Central carbon metabolites in cultured MFE cells from a clock-gene knockout mouse versus background controls

Cultured MFE cells from mice lacking a circadian clock gene were compared with cells of the background strain. A targeted panel of ten metabolites was measured by HILIC LC-MS in negative mode. Clock genes drive daily rhythms in metabolic gene expression, so their loss can reshape central carbon metabolism even in cultured cells.

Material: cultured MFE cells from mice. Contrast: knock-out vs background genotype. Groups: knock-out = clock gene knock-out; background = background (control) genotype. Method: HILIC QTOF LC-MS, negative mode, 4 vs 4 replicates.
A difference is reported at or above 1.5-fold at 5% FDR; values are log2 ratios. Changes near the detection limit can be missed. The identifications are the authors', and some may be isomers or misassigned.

Of 10 compounds compared, 1 was higher and 2 lower in “knock-out” than in “background”.

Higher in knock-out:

| molecule | log2 fold change |
| --- | --- |
| Citric acid or Isocitric acid | +0.7 |

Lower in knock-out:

| molecule | log2 fold change |
| --- | --- |
| Fructose 1,6-bisphosphate | -1.3 |
| 2-Phosphoglyceric acid or 3-Phosphoglyceric acid | -1.1 |

The knockout cells show more citrate/isocitrate but less fructose 1,6-bisphosphate and 2/3-phosphoglycerate, which points to lower levels of these glycolytic intermediates alongside a larger citric-acid-cycle entry pool. Isomers such as citrate and isocitrate, or 2- and 3-phosphoglycerate, are not separated by this method.